ITPR1, Inositol 1,4,5-trisphosphate receptor in Sus scrofa

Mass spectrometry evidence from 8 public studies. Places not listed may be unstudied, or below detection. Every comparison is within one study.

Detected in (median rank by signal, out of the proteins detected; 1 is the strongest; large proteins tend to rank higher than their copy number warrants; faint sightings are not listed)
longissimus dorsi muscle: rank 440 of 5100 (1 study)
cerebral cortex: rank 610 of 4600 (1 study)
caudate nucleus: rank 660 of 5100 (1 study)
oocytes: rank 410 of 1700 (1 study)
pituitary gland: rank 1600 of 6400 (1 study)
artery: rank 1100 of 2100 (1 study)
anterior pituitary cells: rank 3200 of 6400 (1 study)
lung: rank 3500 of 6100 (1 study)
pancreatic ductal organoids: rank 4800 of 8300 (1 study)

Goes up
longissimus dorsi muscle of large-body Lijiang pigs | 6 months vs 0 months old, large-body Lijiang pigs | 1.8× (n=3)
longissimus dorsi muscle of small-body Lijiang pigs | 6 months vs 0 months old, small-body Lijiang pigs | 1.6× (n=3)